== Staphylococcus aureus SAOUHSC_01706, Fido domain-containing protein ==

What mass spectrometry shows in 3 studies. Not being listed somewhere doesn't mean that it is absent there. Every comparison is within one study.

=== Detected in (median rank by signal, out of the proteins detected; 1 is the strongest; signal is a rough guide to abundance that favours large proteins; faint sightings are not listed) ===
• cultured cells — #780 of 1600 (2 studies)

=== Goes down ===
• monensin-resistant mutant 2 vs susceptible parent strain — Staphylococcus aureus USA300 JE2 strains grown in Mueller-Hinton broth — 1.4-fold (n=2)
• monensin-resistant mutant 3 vs susceptible parent strain — Staphylococcus aureus USA300 JE2 strains grown in Mueller-Hinton broth — 1.4-fold (n=2)
• monensin-resistant mutant 4 vs susceptible parent strain — Staphylococcus aureus USA300 JE2 strains grown in Mueller-Hinton broth — 1.4-fold (n=2)